## Imidazoleacetic acid

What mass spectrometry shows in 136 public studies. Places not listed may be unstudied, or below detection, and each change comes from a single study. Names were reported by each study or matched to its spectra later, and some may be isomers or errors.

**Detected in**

• blood plasma (Homo sapiens): 14 studies
• feces (Homo sapiens): 8 studies
• blood serum (Mus musculus): 8 studies
• urine (Homo sapiens): 7 studies
• cecal contents (Mus musculus): 7 studies
• blood plasma (Mus musculus): 7 studies
• liver (Mus musculus): 7 studies
• blood serum (Homo sapiens): 5 studies
• feces (microbial community with Homo sapiens): 4 studies
• feces (Mus musculus): 3 studies
• heart (Mus musculus): 3 studies
• brain (Mus musculus): 3 studies
• blood serum (Canis lupus familiaris): 2 studies
• liver (Homo sapiens): 2 studies
• cecum (Mus musculus): 2 studies
• kidney (Mus musculus): 2 studies
• colon contents (Mus musculus): 2 studies
• frontal cortex (Mus musculus): 2 studies
• liver (Rattus norvegicus): 2 studies
• right ventricle (Rattus norvegicus): 2 studies
• blood plasma (Rattus norvegicus): 2 studies
• lung (Rattus norvegicus): 2 studies
• cultured cells (Saccharomyces cerevisiae): 2 studies
• edible part (Allium sativum): 1 study
• whole animal (Aphaenogaster picea): 1 study
• edible part (Beta vulgaris): 1 study
• skeletal muscle (Bos taurus): 1 study
• aortic endothelial cells (Bos taurus): 1 study
• cultured cells (Candida albicans): 1 study
• MDCK cells (Canis lupus familiaris): 1 study
• feces (Canis lupus familiaris): 1 study
• milk (Capra hircus): 1 study
• embryo (Danio rerio): 1 study
• larva (Danio rerio): 1 study
• head (Drosophila melanogaster): 1 study
• edible part (Glycine max): 1 study
• pancreas (Homo sapiens): 1 study
• glioblastoma stem cells (Homo sapiens): 1 study
• blood serum (Homo sapiens with Plasmodium falciparum): 1 study
• cerebrospinal fluid (Homo sapiens): 1 study
• HOG cells (Homo sapiens): 1 study
• thyroid (Homo sapiens): 1 study
• fallopian tube epithelial cells (Homo sapiens): 1 study
• ovarian cancer cells (Homo sapiens): 1 study
• UOK262 cells (Homo sapiens): 1 study
• amniotic fluid (Homo sapiens): 1 study
• multiple myeloma cells (Homo sapiens): 1 study
• peripheral blood mononuclear cells (Homo sapiens): 1 study
• tumor-associated myeloid cells (Homo sapiens): 1 study
• esophagus (Homo sapiens): 1 study
• HEK293 cells (Homo sapiens): 1 study
• MIA PaCa-2 cells (Homo sapiens): 1 study
• iPSC-derived microglia (Homo sapiens): 1 study
• vitreous humor (Homo sapiens): 1 study
• HEK293T cells (Homo sapiens): 1 study
• clear cell renal cell carcinoma (Homo sapiens): 1 study
• kidney (Homo sapiens): 1 study
• cerebellum (Homo sapiens): 1 study
• edible part (Lactuca sativa): 1 study
• blood serum (Macaca fascicularis): 1 study
• hepatic portal vein serum (Macaca fascicularis): 1 study
• gut (Mus musculus): 1 study
• bone marrow (Mus musculus): 1 study
• feces (Mus musculus with Bacteroides acidifaciens): 1 study
• feces (Mus musculus with Escherichia coli): 1 study
• cecal contents (Mus musculus with Clostridioides difficile): 1 study
• urine (Mus musculus): 1 study
• urine (Mus musculus with Bacteroides thetaiotaomicron with Collinsella aerofaciens with Eubacterium rectale with Parabacteroides distasonis with Edwardsiella tarda): 1 study
• urine (Mus musculus with Bacteroides thetaiotaomicron with Collinsella aerofaciens with Eubacterium rectale with Parabacteroides distasonis with Edwardsiella tarda with Clostridium sporogenes): 1 study
• urine (Mus musculus with Bacteroides thetaiotaomicron): 1 study
• urine (Mus musculus with Clostridium sporogenes): 1 study
• urine (Mus musculus with Anaerostipes sp.): 1 study
• urine (Mus musculus with Citrobacter portucalensis): 1 study
• cecal contents (Mus musculus with Anaerostipes sp.): 1 study
• cecal contents (Mus musculus with Citrobacter portucalensis): 1 study
• cecal contents (Mus musculus with Bacteroides thetaiotaomicron): 1 study
• cecal contents (Mus musculus with Clostridium sporogenes): 1 study
• feces (Mus musculus with Bacteroides thetaiotaomicron): 1 study
• feces (Mus musculus with Clostridium sporogenes): 1 study
• blood plasma (Mus musculus with Plasmodium chabaudi): 1 study
• cecum (Mus musculus with Escherichia coli): 1 study
• hematopoietic stem and progenitor cells (Mus musculus): 1 study
• cecum (Mus musculus with microbial community): 1 study
• cerebral cortex (Mus musculus): 1 study
• lung (Mus musculus): 1 study
• hypothalamus neurons (Mus musculus): 1 study
• tumor-associated myeloid cells (Mus musculus): 1 study
• cecal contents (Mus musculus with Eggerthella lenta): 1 study
• large intestine contents (Mus musculus): 1 study
• large intestine contents (Mus musculus with Eggerthella lenta): 1 study
• small intestine contents (Mus musculus): 1 study
• small intestine contents (Mus musculus with Eggerthella lenta): 1 study
• cultured kidney cells (Mus musculus): 1 study
• small intestine (Mus musculus): 1 study
• colon mucosa (Mus musculus): 1 study
• extraocular muscle (Mus musculus): 1 study
• quadriceps muscle (Mus musculus): 1 study
• microglia (Mus musculus): 1 study
• stomach contents (Mus musculus): 1 study
• proximal small intestine contents (Mus musculus): 1 study
• mid small intestine contents (Mus musculus): 1 study
• distal small intestine contents (Mus musculus): 1 study
• lung tumor-derived cell lines (Mus musculus): 1 study
• astrocytes (Mus musculus): 1 study
• portal vein plasma (Mus musculus): 1 study
• T cells (Mus musculus): 1 study
• CD8+ T cells (Mus musculus): 1 study
• edible part (Musa acuminata): 1 study
• edible part (Ocimum basilicum): 1 study
• rumen fluid (Ovis aries): 1 study
• edible part (Phaseolus vulgaris): 1 study
• edible part (Prunus persica): 1 study
• edible part (Pyrus communis): 1 study
• brain (Rattus norvegicus): 1 study
• hippocampus (Rattus norvegicus): 1 study
• cortex (Rattus norvegicus): 1 study
• hypothalamus (Rattus norvegicus): 1 study
• gastrocnemius muscle (Rattus norvegicus): 1 study
• skeletal muscle (vastus lateralis) (Rattus norvegicus): 1 study
• heart (Rattus norvegicus): 1 study
• kidney (Rattus norvegicus): 1 study
• adrenal gland (Rattus norvegicus): 1 study
• colon (Rattus norvegicus): 1 study
• spleen (Rattus norvegicus): 1 study
• ovary (Rattus norvegicus): 1 study
• small intestine (Rattus norvegicus): 1 study
• brown adipose tissue (Rattus norvegicus): 1 study
• white adipose tissue (Rattus norvegicus): 1 study
• vena cava (Rattus norvegicus): 1 study
• adult female worms (Schistosoma mansoni): 1 study
• edible part (Solanum lycopersicum): 1 study
• edible part (Solanum tuberosum): 1 study
• edible part (Spinacia oleracea): 1 study
• flag leaf (Triticum aestivum): 1 study
• cultured cells (Trypanosoma brucei brucei): 1 study
• tadpole (Xenopus tropicalis): 1 study
• leaf (Zea mays): 1 study
• edible part (Zea mays): 1 study
• gut (microbial community with Mus musculus): 1 study
• small intestine contents (microbial community with Mus musculus): 1 study
• cecal contents (microbial community with Mus musculus): 1 study
• stromatolite mat (microbial community): 1 study
• feces (microbial community with Mus musculus): 1 study

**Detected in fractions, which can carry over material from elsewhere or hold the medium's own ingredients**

• cultured cells, culture medium (Eggerthella lenta): 1 study
• cultured cells, ethyl acetate extract of culture broth (Escherichia coli): 1 study
• HT-29 cells, culture medium (Homo sapiens): 1 study
• Caco-2 cells, culture medium (Homo sapiens): 1 study
• cardiac fibroblasts, culture medium (Homo sapiens): 1 study
• lymphoblastoid cell lines, culture medium (Homo sapiens): 1 study
• culture medium (Mus musculus): 1 study
• cultured cells, culture medium (Veillonella parvula): 1 study

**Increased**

• STZ plus high-fat diet (STAM) vs control at 10 weeks of age — serum of male C57BL/6 STAM-model mice at 10 weeks of age — 1.8x (n=5)
• Pgd knockout vs Pgd flox/flox control — activated splenic CD8+ T cells from mice, cultured 24 h with anti-CD3, anti-CD28 and IL-2 — 1.7x (n=3)
• streptomycin treatment vs untreated — cecal contents of adult C57BL/6 mice — 1.7x (n=4)
• high-fat diet (placebo water) vs chow diet — cecal contents of 129S1/SvImJ mice — 5.5x (n=4)
• vancomycin vs placebo, both on high-fat diet — cecal contents of C57BL/6J mice — 2.1x (n=4)
• 24 h after C. difficile challenge vs before challenge — cecal content of cefoperazone-treated adult C57BL/6 mice — 2.3x (n=7)
• 30 h after C. difficile challenge vs before challenge — cecal content of cefoperazone-treated adult C57BL/6 mice — 3.7x (n=7)
• Clostridium sporogenes mono-colonization vs germ-free — cecal contents of adult male Swiss Webster mice — 2.1x (n=4)
• 129S6 vs C57BL/6J — cecal contents of male 129S6 mice fed a high-fat diet vs cecal contents of male C57BL/6J mice fed a high-fat diet — 7.7x (n=6)
• 14SM colonization vs germ-free, both on fiber-rich diet — cecal contents of BALB/c mice colonized with a 14-member synthetic human gut microbiota vs cecal contents of germ-free BALB/c mice — 2.3x (n=4)
• 4 h methionine removal vs 0 h (methionine-supplemented) — met6 knockout Saccharomyces cerevisiae CEN.PK cells — 2.1x (n=3)
• 15 h methionine removal vs 0 h (methionine-supplemented) — met6 knockout Saccharomyces cerevisiae CEN.PK cells — 4.2x (n=3)
• Clostridium sporogenes mono-colonization vs germ-free — feces of adult male Swiss Webster mice — 2.8x (n=4)
• age 24 months vs birth — feces of infants and young children — 5.1x (n=40)
• grain-based chow vs low-fiber purified diet, both with anti-PD-1 — feces of female C57BL/6J mice bearing subcutaneous tumors — 4.3x (n=6)
• high temperature vs control temperature, 7 days — flag leaves of bread wheat cultivar Sonalika — 2.7x (n=6)
• pasture-finished vs grain-finished — cooked pectoralis profundus muscle of Black Angus cattle — 4.6x (n=17)

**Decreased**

• diabetic vs healthy, both fasted — serum of pet dogs — 2.2x (n=9)
• high-fat diet (placebo water) vs chow diet — cecal contents of C57BL/6J mice — 5.3x (n=3)
• metronidazole vs placebo, both on high-fat diet — cecal contents of 129S1/SvImJ mice — 4.8x (n=4)
• vancomycin vs placebo, both on high-fat diet — cecal contents of 129S1/SvImJ mice — 5.7x (n=4)
• conventional microbiota vs germ-free — cecal contents of adult male Swiss Webster mice — 3x (n=3)
• early stage ESCC tumour vs normal tissue — esophageal mucosa tissue from people with or without esophageal squamous cell carcinoma — 2.3x (n=16)
• Bacteroides acidifaciens colonization vs germ-free — feces of germ-free C57BL/6 mice — 6.5x (n=4)
• Clostridia consortium colonization vs germ-free — feces of germ-free C57BL/6 mice — quantified only in germ-free (n=4)
• Escherichia coli colonization vs germ-free — feces of germ-free C57BL/6 mice — 5.4x (n=3)
• transverse aortic constriction vs sham surgery, both on vehicle — heart tissue of mice — 2.9x (n=4)
• 10 mM N-methyl-arginine vs PBS vehicle, in sgTomato control cells — human HEK293 cells grown in DMEM with 10% dialyzed FBS — 2.1x (n=3)
• 20 mM N-methyl-arginine vs PBS vehicle, in sgTomato control cells — human HEK293 cells grown in DMEM with 10% dialyzed FBS — 2.6x (n=3)
• 10 mM N-methyl-arginine vs PBS vehicle, in ALDH7A1 knockout cells — human HEK293 cells grown in DMEM with 10% dialyzed FBS — 2.1x (n=3)
• 20 mM N-methyl-arginine vs PBS vehicle, in ALDH7A1 knockout cells — human HEK293 cells grown in DMEM with 10% dialyzed FBS — 2.5x (n=3)
• BAY 2402234 vs DMSO, in empty-vector cells — human HOG oligodendroglioma cells expressing empty vector — 1.5x (n=8)
• BAY 2402234 vs DMSO, in IDH1 R132H cells — human HOG oligodendroglioma cells expressing IDH1 R132H — 1.6x (n=8)
• Fasnall (15 min) vs control — liver of adult female NSG mice — 2.2x (n=3)
• Fasnall (1 h) vs control — liver of adult female NSG mice — 2.8x (n=3)
• Fasnall (6 h) vs control — liver of adult female NSG mice — 2.4x (n=3)
• carboplatin-resistant vs parental — human OVCAR-5 cells — 1.6x (n=3)
• Clostridium sporogenes mono-colonization vs germ-free — urine of adult male Swiss Webster mice — 8.9x (n=3)

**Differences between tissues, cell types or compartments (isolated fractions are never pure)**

• portal vein vs cardiac plasma, 129S1 mice — Mus musculus — 1.5x lower (n=6)